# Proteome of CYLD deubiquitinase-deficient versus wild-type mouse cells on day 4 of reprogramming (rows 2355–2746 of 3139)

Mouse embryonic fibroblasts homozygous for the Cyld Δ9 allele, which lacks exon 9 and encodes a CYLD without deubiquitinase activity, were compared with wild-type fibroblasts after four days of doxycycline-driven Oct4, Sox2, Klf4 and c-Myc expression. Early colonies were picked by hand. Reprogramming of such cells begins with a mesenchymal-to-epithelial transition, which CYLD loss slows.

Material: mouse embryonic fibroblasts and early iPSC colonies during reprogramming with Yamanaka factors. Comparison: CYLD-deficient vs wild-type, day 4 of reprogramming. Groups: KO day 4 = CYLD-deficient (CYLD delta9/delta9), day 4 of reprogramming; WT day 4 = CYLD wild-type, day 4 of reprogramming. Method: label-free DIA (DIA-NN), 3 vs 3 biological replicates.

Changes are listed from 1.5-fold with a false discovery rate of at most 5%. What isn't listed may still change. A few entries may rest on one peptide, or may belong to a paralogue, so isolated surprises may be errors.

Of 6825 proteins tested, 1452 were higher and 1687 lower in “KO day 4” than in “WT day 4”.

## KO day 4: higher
symbol	protein	factor
Scp2	Sterol carrier protein 2	1.6x
Cdyl	Chromodomain Y-like protein	1.6x
Bmpr2	Bone morphogenetic protein receptor type-2	1.6x
Aldh5a1	Succinate-semialdehyde dehydrogenase, mitochondrial	1.6x
Mrpl37	Large ribosomal subunit protein mL37	1.6x
Nes	Nestin	1.6x
Rmdn3	Regulator of microtubule dynamics protein 3	1.6x
C1qbp	Complement component 1 Q subcomponent-binding protein, mitochondrial	1.6x
Hnrnpa1	Heterogeneous nuclear ribonucleoprotein A1	1.6x
Rbm10	RNA-binding protein 10	1.6x
Hdhd5	Haloacid dehalogenase-like hydrolase domain-containing 5	1.6x
Rnf149	E3 ubiquitin-protein ligase RNF149	1.6x
Slirp	SRA stem-loop-interacting RNA-binding protein, mitochondrial	1.6x
Nup107	Nuclear pore complex protein Nup107	1.6x
Ndufaf1	Complex I intermediate-associated protein 30, mitochondrial	1.6x
Aifm2	Ferroptosis suppressor protein 1	1.6x
Vwa8	von Willebrand factor A domain-containing protein 8	1.6x
Nfix/Nfia	Nuclear factor 1 X-type	1.6x
Ubtf	Nucleolar transcription factor 1	1.6x
Pdp1	[Pyruvate dehydrogenase [acetyl-transferring]]-phosphatase 1, mitochondrial	1.6x
Bpnt2	Golgi-resident adenosine 3',5'-bisphosphate 3'-phosphatase	1.6x
Dhrs7	Dehydrogenase/reductase SDR family member 7	1.6x
Mrpl34	Large ribosomal subunit protein bL34m	1.6x
Trmu	Mitochondrial tRNA-specific 2-thiouridylase 1	1.6x
Tor1aip1	Torsin-1A-interacting protein 1	1.6x
Fbxo28	F-box only protein 28	1.6x
Sgcd	Delta-sarcoglycan	1.6x
Gtpbp6	Putative GTP-binding protein 6	1.6x
Xab2	Pre-mRNA-splicing factor SYF1	1.6x
Tomm40	Mitochondrial import receptor subunit TOM40 homolog	1.6x
Trex1	Three-prime repair exonuclease 1	1.6x
Stag2	Cohesin subunit SA-2	1.6x
Glce	D-glucuronyl C5-epimerase	1.6x
Fkbp14	Peptidyl-prolyl cis-trans isomerase FKBP14	1.6x
Znf638	Zinc finger protein 638	1.6x
Ndfip2	NEDD4 family-interacting protein 2	1.6x
Noct	Nocturnin	1.6x
Tinf2	TERF1-interacting nuclear factor 2	1.6x
Pnn	Pinin	1.6x
Rap1a/Rap1b	Ras-related protein Rap-1A	1.6x
Tent2	Poly(A) RNA polymerase GLD2	1.6x
Tars2	Threonine--tRNA ligase, mitochondrial	1.6x
Vrk2	Serine/threonine-protein kinase VRK2	1.6x
Rab12	Ras-related protein Rab-12	1.6x
Slc20a2	Sodium-dependent phosphate transporter 2	1.6x
Jam3	Junctional adhesion molecule C	1.6x
Idh3a	Isocitrate dehydrogenase [NAD] subunit alpha, mitochondrial	1.6x
Dpy19l1	Protein C-mannosyl-transferase DPY19L1	1.6x
Fam83h	Protein FAM83H	1.6x
Vmp1	Vacuole membrane protein 1	1.6x
Fzd7	Frizzled-7	1.6x
Arl5b	ADP-ribosylation factor-like protein 5B	1.6x
Dhx37	DEAH (Asp-Glu-Ala-His) box polypeptide 37	1.6x
Ubqln1	Ubiquilin-1	1.6x
Tmlhe	Trimethyllysine dioxygenase, mitochondrial	1.6x
Atp6v0c	V-type proton ATPase 16 kDa proteolipid subunit c	1.6x
TCAIM	T-cell activation inhibitor, mitochondrial	1.6x
Ppif	Peptidyl-prolyl cis-trans isomerase F, mitochondrial	1.6x
Cpt1a	Carnitine O-palmitoyltransferase 1, liver isoform	1.6x
Ttyh2	Protein tweety homolog 2	1.6x
Dbt	Lipoamide acyltransferase component of branched-chain alpha-keto acid dehydrogenase complex, mitochondrial	1.6x
Abcc3/Abcc1	ATP-binding cassette sub-family C member 3	1.6x
Mocs1	Molybdenum cofactor biosynthesis protein 1	1.6x
Smu1	WD40 repeat-containing protein SMU1	1.6x
Gpr180	Integral membrane protein GPR180	1.6x
0610012G03Rik	RIKEN cDNA 0610012G03 gene	1.6x
Ptcd1	Pentatricopeptide repeat-containing protein 1, mitochondrial	1.6x
Ghdc	GH3 domain-containing protein	1.6x
Jagn1	Protein jagunal homolog 1	1.6x
Fdxr	NADPH:adrenodoxin oxidoreductase, mitochondrial	1.6x
Rrp8	Ribosomal RNA-processing protein 8	1.6x
Yars2	Tyrosine--tRNA ligase, mitochondrial	1.6x
Ythdc1	YTH domain-containing protein 1	1.6x
Hsp90b1	Endoplasmin	1.6x
Cxadr	Coxsackievirus and adenovirus receptor homolog	1.6x
Brca1	Breast cancer type 1 susceptibility protein homolog	1.6x
Zc3h11a	Zinc finger CCCH domain-containing protein 11A	1.6x
Mfsd10	Major facilitator superfamily domain-containing protein 10	1.6x
Mrpl4	Large ribosomal subunit protein uL4m	1.6x
Pes1	Pescadillo homolog	1.6x
Idh3b	Isocitrate dehydrogenase	1.6x
Ugt1a6b	UDP-glucuronosyltransferase	1.6x
Rdh13	Retinol dehydrogenase 13	1.6x
Osgepl1	tRNA N6-adenosine threonylcarbamoyltransferase, mitochondrial	1.6x
Selenof	Selenoprotein F	1.6x
Smc1b	Structural maintenance of chromosomes protein 1B	1.6x
Nup214	Nuclear pore complex protein Nup214	1.6x
Ctcf	Transcriptional repressor CTCF	1.6x
Tmem97	Sigma intracellular receptor 2	1.6x
Slc1a5	Neutral amino acid transporter B(0)	1.6x
Marcks	Myristoylated alanine-rich C-kinase substrate	1.6x
Sf3b6	Splicing factor 3B subunit 6	1.6x
Dkc1	H/ACA ribonucleoprotein complex subunit DKC1	1.6x
Gnai3	Guanine nucleotide-binding protein G(i) subunit alpha-3	1.6x
Thoc5	THO complex subunit 5 homolog	1.6x
Tmem50a	Transmembrane protein 50A	1.6x
Tusc3/Magt1	Dolichyl-diphosphooligosaccharide--protein glycosyltransferase subunit TUSC3	1.6x
Pigs	GPI-anchor transamidase component PIGS	1.6x
Wiz	Protein Wiz	1.6x
Wdr12	Ribosome biogenesis protein WDR12	1.6x
Sptlc1	Serine palmitoyltransferase 1	1.6x
Fyttd1	UAP56-interacting factor	1.6x
Cyb5r1	NADH-cytochrome b5 reductase 1	1.6x
Rbm17	Splicing factor 45	1.6x
Nipsnap1	Protein NipSnap homolog 1	1.6x
Abhd10	Palmitoyl-protein thioesterase ABHD10, mitochondrial	1.6x
Pigt	GPI-anchor transamidase component PIGT	1.6x
Slc25a30	Kidney mitochondrial carrier protein 1	1.6x
Ptcd2	Pentatricopeptide repeat-containing protein 2, mitochondrial	1.6x
Hnrnpl	Heterogeneous nuclear ribonucleoprotein L	1.6x
Gpam	Glycerol-3-phosphate acyltransferase 1, mitochondrial	1.6x
Rcc1l	RCC1-like G exchanging factor-like protein	1.6x
Scaf1	Splicing factor, arginine/serine-rich 19	1.6x
Phf14	PHD finger protein 14	1.6x
Uqcc5	Ubiquinol-cytochrome c reductase complex assembly factor 5	1.6x
Gtpbp10	GTP-binding protein 10	1.6x
F3	Tissue factor	1.6x
Stom	Stomatin	1.6x
Nptn	Neuroplastin	1.6x
Timm17b	Mitochondrial import inner membrane translocase subunit Tim17-B	1.6x
Sil1	Nucleotide exchange factor SIL1	1.6x
Mrpl22	Large ribosomal subunit protein uL22m	1.6x
Bcs1l	Mitochondrial chaperone BCS1	1.6x
Gns	N-acetylglucosamine-6-sulfatase	1.6x
Pdia3	Protein disulfide-isomerase A3	1.6x
Pdk3	[Pyruvate dehydrogenase (acetyl-transferring)] kinase isozyme 3, mitochondrial	1.6x
Plod1	Procollagen-lysine,2-oxoglutarate 5-dioxygenase 1	1.6x
Tm9sf4	Transmembrane 9 superfamily member 4	1.6x
Fkbp8	Peptidyl-prolyl cis-trans isomerase FKBP8	1.6x
Pcca	Propionyl-CoA carboxylase alpha chain, mitochondrial	1.6x
Med6	Mediator of RNA polymerase II transcription subunit 6	1.6x
Samm50	Sorting and assembly machinery component 50 homolog	1.6x
Hsdl2	Hydroxysteroid dehydrogenase-like protein 2	1.6x
Mtpap	Poly(A) RNA polymerase, mitochondrial	1.6x
Mrpl13	Large ribosomal subunit protein uL13m	1.6x
Top1mt	DNA topoisomerase I, mitochondrial	1.5x
Cyp4f14	Leukotriene-B4 omega-hydroxylase 3	1.5x
Utp25	U3 small nucleolar RNA-associated protein 25 homolog	1.5x
Mtf2	Metal-response element-binding transcription factor 2	1.5x
Cox11	Cytochrome c oxidase assembly protein COX11, mitochondrial	1.5x
Top2b	DNA topoisomerase 2-beta	1.5x
Nefh/Vim/Des	Neurofilament heavy polypeptide	1.5x
Tufm	Elongation factor Tu, mitochondrial	1.5x
Brd7	Bromodomain-containing protein 7	1.5x
Rbm34	RNA-binding protein 34	1.5x
Ttc13	Tetratricopeptide repeat domain 13	1.5x
Smc3	Structural maintenance of chromosomes protein 3	1.5x
Rad21	Double-strand-break repair protein rad21 homolog	1.5x
Cyb5r3	NADH-cytochrome b5 reductase 3	1.5x
Jag1	Protein jagged-1	1.5x
Nup153	Nuclear pore complex protein Nup153	1.5x
Emc1	ER membrane protein complex subunit 1	1.5x
Tmpo	Lamina-associated polypeptide 2, isoforms alpha/zeta	1.5x
Fsaf1	40S small subunit processome assembly factor 1	1.5x
Senp1	Sentrin-specific protease 1	1.5x
Rrp12	RRP12-like protein	1.5x
Cwf19l2	CWF19-like protein 2	1.5x
Sco2	Protein SCO2 homolog, mitochondrial	1.5x
Flot2	Flotillin-2	1.5x
Plrg1	Pleiotropic regulator 1	1.5x
Mfge8	Lactadherin	1.5x
Npc2	NPC intracellular cholesterol transporter 2	1.5x
Cldnd1	Claudin domain-containing protein 1	1.5x
Mis18bp1	Mis18-binding protein 1	1.5x
Lsg1	Large subunit GTPase 1 homolog	1.5x
Mrps15	Small ribosomal subunit protein uS15m	1.5x
Maoa	Amine oxidase [flavin-containing] A	1.5x
Slc25a12	Electrogenic aspartate/glutamate antiporter SLC25A12, mitochondrial	1.5x
Cav1	Caveolin-1	1.5x
Alg14	UDP-N-acetylglucosamine transferase subunit ALG14	1.5x
Uqcc4	Ubiquinol-cytochrome c reductase complex assembly factor 4	1.5x
Degs1	Sphingolipid delta(4)-desaturase DES1	1.5x
Igf1r	Insulin-like growth factor 1 receptor	1.5x
Hsd17b8	(3R)-3-hydroxyacyl-CoA dehydrogenase	1.5x
Ehmt2	Histone-lysine N-methyltransferase EHMT2	1.5x
Sec63	Translocation protein SEC63 homolog	1.5x
Hint2	Adenosine 5'-monophosphoramidase HINT2	1.5x
Hccs	Holocytochrome c-type synthase	1.5x
Rars2	Probable arginine--tRNA ligase, mitochondrial	1.5x
Thoc7	THO complex subunit 7 homolog	1.5x
Erbb2	Receptor tyrosine-protein kinase erbB-2	1.5x
Gpc6	Glypican-6	1.5x
Tmem115	Transmembrane protein 115	1.5x
Mgat1	Alpha-1,3-mannosyl-glycoprotein 2-beta-N-acetylglucosaminyltransferase	1.5x
Tmeff1	Tomoregulin-1	1.5x
Cadm3	Cell adhesion molecule 3	1.5x
Ergic1	Endoplasmic reticulum-Golgi intermediate compartment protein 1	1.5x
Mgat2	Alpha-1,6-mannosyl-glycoprotein 2-beta-N-acetylglucosaminyltransferase	1.5x
Prpf38a	Pre-mRNA-splicing factor 38A	1.5x
Tm9sf3	Transmembrane 9 superfamily member 3	1.5x
Tpst2	Protein-tyrosine sulfotransferase 2	1.5x
Bnip1	Vesicle transport protein SEC20	1.5x
Nrp2	Neuropilin-2	1.5x
Mrps24	Small ribosomal subunit protein uS3m	1.5x
Slc12a4	Solute carrier family 12 member 4	1.5x
Spcs2	Signal peptidase complex subunit 2	1.5x

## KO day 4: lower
symbol	protein	factor
Selenoh	Selenoprotein H	1.7x
Ankrd50	Ankyrin repeat domain 50	1.7x
Psmd10	26S proteasome non-ATPase regulatory subunit 10	1.7x
Ifrd1	Interferon-related developmental regulator 1	1.7x
Cops6	COP9 signalosome complex subunit 6	1.7x
Klhl42	Kelch-like protein 42	1.7x
Cyria	CYFIP-related Rac1 interactor A	1.7x
Smg1	Serine/threonine-protein kinase SMG1	1.7x
Qtrt1	Queuine tRNA-ribosyltransferase catalytic subunit 1	1.7x
Parg	Poly(ADP-ribose) glycohydrolase	1.7x
Tarbp2	RISC-loading complex subunit TARBP2	1.7x
Cgnl1	Cingulin-like protein 1	1.7x
Stx11	Syntaxin-11	1.7x
Nae1	NEDD8-activating enzyme E1 regulatory subunit	1.7x
Prkrip1	PRKR-interacting protein 1	1.7x
Naa10	N-alpha-acetyltransferase 10	1.7x
Psmb1	Proteasome subunit beta type-1	1.7x
Focad	Focadhesin	1.7x
Eml4	Echinoderm microtubule-associated protein-like 4	1.7x
Ahcy	Adenosylhomocysteinase	1.7x
Ppm1g	Protein phosphatase 1G	1.7x
Lzic	Protein LZIC	1.7x
Hspbp1	Hsp70-binding protein 1	1.7x
Rcbtb2	RCC1 and BTB domain-containing protein 2	1.7x
Tpd52	Tumor protein D52	1.7x
Ceacam1	Cell adhesion molecule CEACAM1	1.7x
Psme3	Proteasome activator complex subunit 3	1.7x
Mettl14	N(6)-adenosine-methyltransferase non-catalytic subunit METTL14	1.7x
Ipo9	Importin-9	1.7x
Vars1	Valine--tRNA ligase	1.7x
Scnm1	Sodium channel modifier 1	1.7x
Uba1	Ubiquitin-like modifier-activating enzyme 1	1.7x
Ndrg3	Protein NDRG3	1.7x
Anp32b	Acidic leucine-rich nuclear phosphoprotein 32 family member B	1.7x
Gsdmd	Gasdermin-D	1.7x
Fscn1	Fascin	1.7x
Pdcd6ip	Programmed cell death 6-interacting protein	1.7x
Rapgef6	Rap guanine nucleotide exchange factor (GEF) 6	1.7x
Eef2k	Eukaryotic elongation factor 2 kinase	1.7x
Ehbp1l1	EH domain-binding protein 1-like protein 1	1.7x
Gmpr	GMP reductase 1	1.7x
Klc1	Kinesin light chain 1	1.7x
Vps13c	Intermembrane lipid transfer protein VPS13C	1.7x
Q8C3W1	Uncharacterized protein C1orf198 homolog	1.7x
Psme4	Proteasome activator complex subunit 4	1.7x
Homer2	Homer protein homolog 2	1.7x
Tsc22d2	TSC22 domain family protein 2	1.7x
Copg1	Coatomer subunit gamma-1	1.7x
Ranbp3	Ran-binding protein 3	1.7x
Stk26/Stk24	Serine/threonine-protein kinase 26	1.7x
Srsf11	Serine and arginine-rich-splicing factor 11	1.7x
Map1s	Microtubule-associated protein 1S	1.7x
Ptgr2	Prostaglandin reductase 2	1.7x
Ggh	Gamma-glutamyl hydrolase	1.7x
Gtf2f2	General transcription factor IIF subunit 2	1.7x
Gcnt1	Beta-1,3-galactosyl-O-glycosyl-glycoprotein beta-1,6-N-acetylglucosaminyltransferase	1.7x
Xpo4	Exportin-4	1.7x
Dctn3	Dynactin subunit 3	1.7x
Lypla1	Acyl-protein thioesterase 1	1.7x
Cnot4	CCR4-NOT transcription complex subunit 4	1.7x
Dctn1	Dynactin subunit 1	1.7x
Fermt2	Fermitin family homolog 2	1.7x
Spast	Spastin	1.7x
Cnot9	CCR4-NOT transcription complex subunit 9	1.7x
Kif5c/Kif5b	Kinesin heavy chain isoform 5C	1.7x
Ercc6	DNA excision repair protein ERCC-6	1.7x
Thg1l	Probable tRNA(His) guanylyltransferase	1.7x
Adcy6	Adenylate cyclase type 6	1.7x
Plekha3	Pleckstrin homology domain-containing family A member 3	1.7x
Eif2b2	Translation initiation factor eIF2B subunit beta	1.7x
Zfp954	5730403M16Rik protein	1.7x
Arhgef18	Rho guanine nucleotide exchange factor 18	1.7x
Dclk2	Serine/threonine-protein kinase DCLK2	1.7x
Prpsap1	Phosphoribosyl pyrophosphate synthase-associated protein 1	1.7x
Cwc27	Spliceosome-associated protein CWC27 homolog	1.7x
Col5a2	Collagen alpha-2(V) chain	1.7x
Acvr1	Activin receptor type-1	1.7x
Ripk2	Receptor-interacting serine/threonine-protein kinase 2	1.7x
Usp40	Ubiquitin carboxyl-terminal hydrolase 40	1.7x
Ntan1	Protein N-terminal asparagine amidohydrolase	1.7x
Impdh1	Inosine-5'-monophosphate dehydrogenase 1	1.7x
Osbpl9	Oxysterol-binding protein-related protein 9	1.7x
Acap2	Arf-GAP with coiled-coil, ANK repeat and PH domain-containing protein 2	1.7x
Wdr91	WD repeat-containing protein 91	1.7x
Ctps1	CTP synthase 1	1.7x
Akap13	A-kinase anchor protein 13	1.7x
Cacul1	CDK2-associated and cullin domain-containing protein 1	1.7x
Uso1	General vesicular transport factor p115	1.7x
Ttc39b	Tetratricopeptide repeat protein 39B	1.7x
Eef1b	Elongation factor 1-beta	1.7x
Cul3	Cullin-3	1.7x
Cotl1	Coactosin-like protein	1.7x
Mtmr9	Myotubularin-related protein 9	1.7x
Dock9	Dedicator of cytokinesis protein 9	1.7x
Cwh43	PGAP2-interacting protein	1.7x
Engase	Cytosolic endo-beta-N-acetylglucosaminidase	1.7x
Lrrc40	Leucine-rich repeat-containing protein 40	1.7x
Oard1	ADP-ribose glycohydrolase OARD1	1.7x
Irf2bpl	Probable E3 ubiquitin-protein ligase IRF2BPL	1.7x
Vps53	Vacuolar protein sorting-associated protein 53 homolog	1.7x
Akap9	A-kinase anchor protein 9	1.7x
Smad4	Mothers against decapentaplegic homolog 4	1.7x
Api5	Apoptosis inhibitor 5	1.7x
Rapgef1	Rap guanine nucleotide exchange factor (GEF) 1	1.7x
Tubb2a	Tubulin beta-2A chain	1.7x
Rabepk	Rab9 effector protein with kelch motifs	1.7x
Col6a3	Collagen, type VI, alpha 3	1.7x
Ubr2	E3 ubiquitin-protein ligase UBR2	1.7x
Scel	Sciellin	1.7x
Pja1/Pja2	E3 ubiquitin-protein ligase Praja-1	1.7x
Ppp6r1	Serine/threonine-protein phosphatase 6 regulatory subunit 1	1.7x
Git1	ARF GTPase-activating protein GIT1	1.7x
Wdfy3	WD repeat and FYVE domain-containing protein 3	1.7x
Tln2	Talin-2	1.7x
Dpp9	Dipeptidyl peptidase 9	1.7x
Rpusd1	RNA pseudouridylate synthase domain-containing protein 1	1.7x
Ttc5	Tetratricopeptide repeat protein 5	1.7x
2700097O09Rik	RIKEN cDNA 2700097O09 gene	1.7x
Numb	Protein numb homolog	1.7x
Mtmr6	Phosphatidylinositol-3,5-bisphosphate 3-phosphatase MTMR6	1.7x
Skt	Sickle tail protein	1.7x
Srxn1	Sulfiredoxin-1	1.7x
Pter	N-acetyltaurine hydrolase	1.7x
Ercc5	DNA excision repair protein ERCC-5	1.7x
Septin7	Septin-7	1.7x
Aimp1	Aminoacyl tRNA synthase complex-interacting multifunctional protein 1	1.7x
Fam50a	Protein FAM50A	1.7x
Rcc2	Protein RCC2	1.7x
Hebp1	Heme-binding protein 1	1.7x
Myo1e/Myo1f	Unconventional myosin-Ie	1.7x
Dnm1l	Dynamin-1-like protein	1.7x
Prdx6	Peroxiredoxin-6	1.7x
Pnisr	Arginine/serine-rich protein PNISR	1.7x
Srsf2	Serine/arginine-rich splicing factor 2	1.7x
Znf622	Cytoplasmic 60S subunit biogenesis factor ZNF622	1.7x
Kcmf1	E3 ubiquitin-protein ligase KCMF1	1.7x
N4bp1	NEDD4-binding protein 1	1.7x
Tesl1	Testin	1.7x
Copb2	Coatomer subunit beta'	1.7x
Dennd4a	DENN/MADD domain-containing 4A	1.7x
Znfx1	NFX1-type zinc finger-containing protein 1	1.7x
Adissp	Adipose-secreted signaling protein	1.7x
Otud6b	Deubiquitinase OTUD6B	1.7x
Psmb8	Proteasome subunit beta type-8	1.7x
Ppp2r2d	Serine/threonine-protein phosphatase 2A 55 kDa regulatory subunit B delta isoform	1.7x
Nubp1	Cytosolic Fe-S cluster assembly factor NUBP1	1.7x
Git2	ARF GTPase-activating protein GIT2	1.7x
Kif1b	Kinesin-like protein KIF1B	1.7x
Ran	GTP-binding nuclear protein Ran	1.7x
Septin5	Septin-5	1.7x
Saal1	Protein SAAL1	1.7x
Gabpb1	GA-binding protein subunit beta-1	1.7x
Copz1	Coatomer subunit zeta-1	1.7x
Erbin	Erbin	1.6x
Dock5	Dedicator of cytokinesis protein 5	1.6x
Ipo7	Importin-7	1.6x
Abr/Bcr	Active breakpoint cluster region-related protein	1.6x
Gigyf2	GRB10-interacting GYF protein 2	1.6x
Nmt1	Glycylpeptide N-tetradecanoyltransferase 1	1.6x
Acly	ATP-citrate synthase	1.6x
Luc7l3	Luc7-like protein 3	1.6x
Rabgap1	Rab GTPase-activating protein 1	1.6x
Tsen2	tRNA-splicing endonuclease subunit Sen2	1.6x
Psmg4	Proteasome assembly chaperone 4	1.6x
Samd4b	Protein Smaug homolog 2	1.6x
Afdn	Afadin	1.6x
Tulp3	Tubby-related protein 3	1.6x
Fig4	Polyphosphoinositide phosphatase	1.6x
Sbf1	Myotubularin-related protein 5	1.6x
Papola	Poly(A) polymerase alpha	1.6x
Aip	AH receptor-interacting protein	1.6x
Fhl2	Four and a half LIM domains protein 2	1.6x
Dbr1	Lariat debranching enzyme	1.6x
Tubb5/Tubb2a/Tubb2b/…	Tubulin beta-5 chain	1.6x
Bola2	BolA-like protein 2	1.6x
Papss2	Bifunctional 3'-phosphoadenosine 5'-phosphosulfate synthase 2	1.6x
Nfkbib	NF-kappa-B inhibitor beta	1.6x
Ppp2r5d	Serine/threonine-protein phosphatase 2A 56 kDa regulatory subunit	1.6x
Arap1	Arf-GAP with Rho-GAP domain, ANK repeat and PH domain-containing protein 1	1.6x
Pakap	PALM2-AKAP2 fusion protein	1.6x
Fgd5	FYVE, RhoGEF and PH domain-containing protein 5	1.6x
Snx9	Sorting nexin-9	1.6x
Qdpr	Dihydropteridine reductase	1.6x
Bspry	B box and SPRY domain-containing protein	1.6x
Adat2	tRNA-specific adenosine deaminase 2	1.6x
Tom1	Target of Myb1 membrane trafficking protein	1.6x
Ppp1r12a	Protein phosphatase 1 regulatory subunit 12A	1.6x
Mink1	Misshapen-like kinase 1	1.6x
Acp1	Low molecular weight phosphotyrosine protein phosphatase	1.6x
Ankrd28	Serine/threonine-protein phosphatase 6 regulatory ankyrin repeat subunit A	1.6x
Hectd3	E3 ubiquitin-protein ligase HECTD3	1.6x
Kif1c/Kif1b	Kinesin-like protein KIF1C	1.6x
Crmp1	Dihydropyrimidinase-related protein 1	1.6x
Nufip2	FMR1-interacting protein NUFIP2	1.6x
Clint1	Clathrin interactor 1	1.6x
Gpatch8	G patch domain-containing protein 8	1.6x